## Proteins near the Piwi protein PRG-1 in adult Caenorhabditis elegans, by TurboID proximity labelling (1 to 162 of 325)

PRG-1 is the C. elegans Piwi Argonaute that binds piRNAs (21U-RNAs) and acts in perinuclear germ granules to start silencing of foreign or unwanted transcripts. The endogenous prg-1 gene was fused to the biotin ligase TurboID, so proteins near PRG-1 in living worms are biotinylated, captured on streptavidin and identified. The comparison is against worms expressing free TurboID from a germline promoter, so the enriched proteins are those closer to PRG-1 than to a diffusely distributed germline enzyme.

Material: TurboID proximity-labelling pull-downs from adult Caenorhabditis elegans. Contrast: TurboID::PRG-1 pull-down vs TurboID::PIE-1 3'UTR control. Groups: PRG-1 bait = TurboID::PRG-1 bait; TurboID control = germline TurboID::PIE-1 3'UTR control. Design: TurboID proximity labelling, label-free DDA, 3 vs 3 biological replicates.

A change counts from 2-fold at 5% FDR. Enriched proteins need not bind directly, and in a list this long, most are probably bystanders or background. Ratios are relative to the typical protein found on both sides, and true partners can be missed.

Of 1828 proteins tested, 325 were enriched.

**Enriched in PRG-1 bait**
gene,accession,name,factor,same direction in,q
CELE_F40F8.5,H2L2A1,Expressed conserved protein,150-fold,3/3,4e-05
prg-1,P90786,Piwi-like protein,79-fold,3/3,5e-07
ppw-2,Q9N585,Piwi-like protein,25-fold,3/3,6e-05
gck-1,H2L099,Germinal center kinase 1,24-fold,3/3,0.0005
hpo-40,Q23647,Hypersensitive to pore-forming toxin protein 40,20-fold,3/3,8e-07
pid-5,Q9GUI6,Protein pid-5,19-fold,3/3,0.0002
glh-4,O76743,ATP-dependent RNA helicase glh-4,19-fold,3/3,7e-08
mip-2,P90898,Meg-3 Interacting Protein,19-fold,3/3,8e-07
pid-2,Q9N3P1,Protein pid-2,15-fold,3/3,6e-05
pid-4,O44749,Protein pid-4,15-fold,3/3,1e-05
CELE_Y38E10A.17,Q9NAJ4,DUF3945 domain-containing protein,15-fold,3/3,8e-07
glh-1,P34689,ATP-dependent RNA helicase glh-1,15-fold,3/3,7e-08
CELE_F01G4.4,I2HAE5,CNH domain-containing protein,14-fold,3/3,2e-06
epi-1,G5EEV6,Laminin alpha,14-fold,3/3,4e-05
glh-3,O01836,ATP-dependent RNA helicase glh-3,13-fold,3/3,2e-07
znfx-1,E9P860,NFX1-type zinc finger-containing protein 1 homolog,12-fold,3/3,4e-06
C18E9.5,Q18091,Conserved domain protein,12-fold,3/3,0.001
wago-1,Q21770,Argonaute protein wago-1,11-fold,3/3,9e-07
glrx-3,H2KZJ5,Glutaredoxin 3,10-fold,2/2,0.001
glh-2,Q966L9,ATP-dependent RNA helicase glh-2,9.9-fold,3/3,1e-06
gln-2,P34497,Probable glutamine synthetase,9.7-fold,3/3,0.0003
mlc-6,Q21201,Myosin Light Chain,9.6-fold,3/3,2e-05
C08F8.3,S6FN37,Uncharacterized protein,9.6-fold,3/3,3e-06
tofu-7,Q23486,Twenty One u-rna (21U-RNA) biogenesis Fouled Up,9.5-fold,3/3,0.0003
slmp-1,U4PR75,FHA domain-containing protein,9.3-fold,3/3,3e-05
mlp-1,H2KZV8,LIM zinc-binding domain-containing protein,9.1-fold,3/3,0.0008
CELE_F40A3.6,O16266,Uncharacterized protein,8.9-fold,3/3,0.003
CELE_D2005.4,Q93410,TPR_REGION domain-containing protein,8.8-fold,3/3,1e-06
CELE_Y57A10A.31,Q9NA71,RING-type domain-containing protein,8.8-fold,3/3,0.0002
ymel-1,P54813,ATP-dependent zinc metalloprotease YME1 homolog,8.6-fold,3/3,0.0003
F37A4.4,P41882,Ankyrin repeat-containing protein F37A4.4,8.5-fold,3/3,0.0001
ltah-1.2,O44183,Leuk-A4-hydro_C domain-containing protein,7.9-fold,3/3,0.003
dcr-1,P34529,Endoribonuclease dcr-1,7.7-fold,3/3,4e-06
CELE_F56C9.6,H2KY89,ZM domain-containing protein,7.5-fold,3/3,3e-06
golg-5,P90970,Golgin-84,7.3-fold,3/3,6e-05
fli-1,P34268,Protein flightless-1 homolog,7.1-fold,3/3,0.002
hsp-12.2,P34328,Heat shock protein Hsp-12.2,7-fold,3/3,0.0009
tap-1,G5EEM6,TGF-beta-activated kinase 1 and MAP3K7-binding protein 1,7-fold,3/3,0.0006
mip-1,Q18509,Meg-3 Interacting Protein,7-fold,3/3,5e-07
mak-2,Q965G5,MAP kinase-activated protein kinase mak-2,7-fold,3/3,0.006
rnp-7,Q09584,U1 small nuclear ribonucleoprotein 70 kDa,6.9-fold,3/3,7e-07
iars-1,Q21926,"Isoleucine--tRNA ligase, cytoplasmic",6.6-fold,3/3,8e-07
CELE_R07E5.6,Q21823,Translation initiation factor IF-2,6.6-fold,3/3,9e-05
lotr-1,A5Z2T6,Lotus (LOTUS) and TudoR domain containing,6.5-fold,3/3,4e-06
unc-94,O01479,Tropomodulin,6.5-fold,3/3,1e-05
sorb-1,A0A4V0IL10,Sorbin and SH3 domain-containing protein 1 homolog,6.4-fold,3/3,1e-06
tmd-2,Q8I7M7,TropoMoDulin,6.4-fold,3/3,0.001
unc-22,H2FLH3,Twitchin,6.2-fold,3/3,0.001
cacn-1,G5EG14,Splicing factor Cactin,6.2-fold,3/3,4e-05
cox-5b,P90849,Cytochrome OXidase assembly protein,6.1-fold,3/3,0.0002
act-2,P10984,Actin-2,6.1-fold,3/3,3e-07
skr-1,G5ECU1,Skp1-related protein,5.8-fold,3/3,0.02
C10G11.8,P91025,AAA domain-containing protein,5.6-fold,3/3,1e-06
plst-1,U4PBU8,PLaSTin (Actin bundling protein) homolog,5.6-fold,3/3,0.02
miro-1,Q94263,Mitochondrial Rho GTPase 1,5.5-fold,3/3,3e-06
comt-4,Q965W4,Catechol-O-MethylTransferase family,5.5-fold,3/3,0.0009
ddx-19,Q22308,RNA helicase,5.4-fold,3/3,3e-07
aco-1,Q23500,Cytoplasmic aconitate hydratase,5.2-fold,3/3,0.01
eif-3.F,Q18967,Eukaryotic translation initiation factor 3 subunit F,5.2-fold,3/3,4e-06
lfi-1,H2L0I4,Lin-5 (Five) Interacting protein,5.2-fold,3/3,1e-06
CELE_F35D11.4,Q20034,CYTH domain-containing protein,5.2-fold,3/3,0.01
rsu-1,Q09497,Ras SUppressor homolog,5.1-fold,3/3,3e-05
CELE_Y111B2A.3,Q9NEM5,Helicase sen1,5.1-fold,3/3,2e-05
B0261.7,O01442,Zf-tcix domain-containing protein,5.1-fold,3/3,0.0002
ebp-1,Q9GRZ1,Microtubule End Binding Protein,5.1-fold,2/2,0.03
mlc-5,Q9XVI9,Myosin-2 essential light chain,5.1-fold,3/3,1e-06
nmy-2,G5EBY3,Non-muscle MYosin,5.1-fold,3/3,1e-07
sepa-1,G5EC37,Protein sepa-1,5.1-fold,3/3,3e-05
acer-1,Q18599,Acetyl-CoA hydrolase,5-fold,3/3,2e-06
lev-11,K8FDX2,Tropomyosin,4.9-fold,3/3,3e-06
pfk-1.1,Q9TZL8,ATP-dependent 6-phosphofructokinase 1,4.9-fold,3/3,0.001
mlc-4,Q09510,Myosin regulatory light chain,4.9-fold,3/3,5e-07
spc-1,G4S034,SPeCtrin,4.9-fold,3/3,8e-07
idh-1,Q21032,Isocitrate dehydrogenase,4.9-fold,3/3,0.002
npp-22,Q8I4N3,Nucleoporin ndc-1,4.8-fold,3/3,4e-05
pbs-3,Q23237,Proteasome subunit beta type-3,4.8-fold,3/3,3e-05
argk-1,O45518,arginine kinase,4.8-fold,3/3,0.0001
CELE_T13C2.6,Q7JP80,EGF-like domain-containing protein,4.8-fold,3/3,5e-05
gsnl-1,Q21253,Gelsolin-like protein 1,4.8-fold,3/3,5e-06
myo-5,Q21000,MYOsin heavy chain structural genes,4.7-fold,3/3,5e-06
acdh-3,O44549,Acyl CoA DeHydrogenase,4.7-fold,3/3,0.001
CELE_JC8.2,Q9NAQ2,WD_REPEATS_REGION domain-containing protein,4.7-fold,3/3,0.03
pars-1,Q22620,proline--tRNA ligase,4.7-fold,3/3,3e-06
unc-54,P02566,Myosin-4,4.7-fold,3/3,3e-07
rpt-3,P46502,Probable 26S proteasome regulatory subunit 6B,4.6-fold,3/3,1e-06
C30F12.2,Q95YE1,AFG1-like ATPase,4.6-fold,3/3,0.001
msp-49,Q18461,Major sperm protein 49,4.6-fold,3/3,7e-06
myo-3,P12844,Myosin-3,4.5-fold,3/3,4e-07
mlc-7,Q69Z12,Myosin Light Chain,4.5-fold,3/3,9e-07
CELE_F38B6.4,Q20143,Trifunctional purine biosynthetic protein adenosine-3,4.5-fold,3/3,6e-06
pgl-2,P34266,P granule abnormality protein 2,4.5-fold,3/3,4e-05
sqst-1,Q22436,SeQueSTosome related,4.5-fold,3/3,3e-05
hum-2,Q95ZU1,Dilute domain-containing protein,4.5-fold,3/3,4e-06
pas-1,O17586,Proteasome subunit alpha type-6,4.5-fold,3/3,2e-06
mlc-2,P19626,Myosin regulatory light chain 2,4.5-fold,3/3,5e-06
cra-1,Q21986,N-terminal acetyltransferase B complex subunit NAA25 homolog,4.3-fold,3/3,0.0006
wbp-4,Q9XUY1,U1-type domain-containing protein,4.3-fold,3/3,4e-06
ints-6,B7WN63,VWFA domain-containing protein,4.3-fold,3/3,5e-06
cytb-5.1,Q93315,Cytochrome b5 heme-binding domain-containing protein,4.3-fold,2/2,0.04
istr-1,G5EDV6,IST1 homolog,4.3-fold,3/3,9e-05
CELE_F55F10.1,L8E6W9,Midasin,4.3-fold,3/3,0.0003
mlc-3,B6EU49,Alkali myosin light chain long isoform,4.2-fold,3/3,4e-07
nmy-1,A0A5E4LXR0,Non-muscle MYosin,4.2-fold,3/3,2e-07
tcc-1,Q9GRZ9,Transmembrane and Coiled-Coil protein,4.2-fold,3/3,0.001
hxk-2,Q9XU15,Phosphotransferase,4.1-fold,3/3,0.0006
mlc-1,P19625,Myosin regulatory light chain 1,4.1-fold,3/3,8e-07
tsg-101,O76258,Tumor Susceptibility Gene homolog,4.1-fold,3/3,0.04
CELE_Y66D12A.19,Q95PZ6,ArgoN domain-containing protein,4.1-fold,3/3,7e-05
pid-3,O76616,Protein pid-3,4-fold,3/3,4e-06
pgl-3,G5EBV6,Guanyl-specific ribonuclease pgl-3,4-fold,3/3,2e-06
pig-1,U4PR86,Maternal embryonic leucine zipper kinase,4-fold,2/2,0.005
lpin-1,Q9XXT5,LNS2 domain-containing protein,4-fold,3/3,0.0003
hars-1,P34183,Histidine--tRNA ligase,4-fold,3/3,0.0001
ntl-9,Q18224,CCR4-NOT transcription complex subunit 9,4-fold,3/3,2e-06
erh-2,Q20057,Enhancer of rudimentary homolog 2,3.9-fold,3/3,6e-05
CELE_F58A6.1,Q20959,"Delta(3,5)-Delta(2,4)-dienoyl-CoA isomerase, mitochondrial",3.9-fold,3/3,0.008
vet-2,O61775,Very Early Transcript,3.9-fold,3/3,0.0001
CELE_Y54G11A.3,Q9XVZ6,RNA helicase,3.9-fold,3/3,2e-05
hsp-25,Q86GU1,SHSP domain-containing protein,3.9-fold,3/3,0.002
CELE_T07D3.9,H2L0J4,HotDog ACOT-type domain-containing protein,3.8-fold,3/3,0.005
perm-4,O44144,PERMeable eggshell,3.8-fold,3/3,0.007
immt-2,Q9XXN2,MICOS complex subunit MIC60-2,3.8-fold,3/3,0.0003
lpd-6,O44991,Brix domain-containing protein,3.8-fold,3/3,7e-06
nra-4,H2KYE0,Nicotinic receptor-associated protein 4,3.8-fold,3/3,7e-06
myo-2,P12845,Myosin-2,3.8-fold,3/3,8e-07
CELE_Y92H12BM.1,G4SNJ8,WW domain-containing protein,3.8-fold,3/3,0.01
myo-1,P02567,Myosin-1,3.8-fold,3/3,8e-07
tofu-6,Q09293,Embryonic developmental protein tofu-6,3.8-fold,3/3,4e-06
sars-1,Q18678,"Probable serine--tRNA ligase, cytoplasmic",3.7-fold,3/3,0.0005
unc-87,Q6LD30,Unc-87 protein,3.7-fold,3/3,3e-06
oatr-1,Q18040,"Probable ornithine aminotransferase, mitochondrial",3.7-fold,3/3,0.002
hum-5,G5ECZ0,"Heavy chain, Unconventional Myosin",3.7-fold,3/3,3e-06
CELE_Y110A7A.15,H2KZ41,Similarity,3.6-fold,3/3,0.0001
moma-1,Q21154,MICOS complex subunit MIC27,3.6-fold,3/3,0.04
prp-18,O45431,Pre-mRNA-splicing factor 18,3.6-fold,2/2,0.03
par-5,P41932,14-3-3-like protein 1,3.6-fold,3/3,5e-05
cua-1,G5EE14,P-type Cu(+) transporter,3.6-fold,3/3,0.004
CELE_K12C11.1,O44995,AMP_N domain-containing protein,3.6-fold,3/3,0.01
cdk-1,P34556,Cyclin-dependent kinase 1,3.6-fold,3/3,0.0004
act-1,P0DM41,Actin-1,3.6-fold,3/3,1e-06
mac-1,Q9NAG4,Protein mac-1,3.5-fold,3/3,4e-05
eps-8,Q7YTG1,SH3 domain-containing protein,3.5-fold,3/3,0.0001
C08F11.12,Q9U3R0,UPF0375 protein C08F11.12,3.5-fold,3/3,2e-06
pole-1,O62218,DNA polymerase epsilon catalytic subunit,3.5-fold,3/3,0.0004
ifb-2,Q19286,Intermediate filament protein ifb-2,3.5-fold,3/3,0.0006
apy-1,Q19202,Apyrase apy-1,3.5-fold,3/3,0.007
pdi-1,Q17967,Protein disulfide-isomerase 1,3.5-fold,3/3,0.005
CELE_F30F8.9,Q8I4K3,LETM1 domain-containing protein,3.4-fold,2/2,0.02
itsn-1,Q9U2T9,ITSN (Intersectin) family,3.4-fold,3/3,9e-05
skr-2,G5EDD8,Skp1-related protein,3.4-fold,3/3,0.0003
copd-1,Q09236,Probable coatomer subunit delta,3.4-fold,3/3,2e-06
unc-70,E0AHA7,Spectrin beta chain,3.4-fold,3/3,0.0003
CELE_ZK1058.9,C9IY22,Uncharacterized protein,3.4-fold,3/3,0.0001
rbpl-1,O62235,Retinoblastoma Binding Protein Like,3.4-fold,3/3,3e-06
nud-1,G5EE74,CS domain-containing protein,3.4-fold,3/3,4e-06
syf-1,P91175,SYF pre-mRNA splicing factor homolog,3.3-fold,3/3,5e-05
rps-21,P49197,Small ribosomal subunit protein eS21,3.3-fold,3/3,8e-06
adk-1,Q93934,Adenosine kinase,3.3-fold,3/3,0.0001
CELE_W04B5.3,Q9UA61,Galectin domain-containing protein,3.3-fold,3/3,0.0004

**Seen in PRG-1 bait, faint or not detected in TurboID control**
gene,protein id,name,replicates detected
CELE_T23B3.1,H2KYU3,C2 tensin-type domain-containing protein,3/3
cpx-1,Q9GUM7,Putative complexin-1,3/3
sel-1,G5EFG0,S5 DRBM domain-containing protein,3/3

Enrichment centres on germ granule and small-RNA silencing factors: the P-granule helicases GLH-1 to GLH-4, the Argonautes PPW-2 and WAGO-1, the Z-granule helicase ZNFX-1, the piRNA biogenesis factor TOFU-7, and the PID-2/PID-4/PID-5 proteins. Several somatic structural proteins such as laminin alpha EPI-1 and myosin light chain MLC-6 also score, which likely reflects background capture in whole worms and not germ granule residents.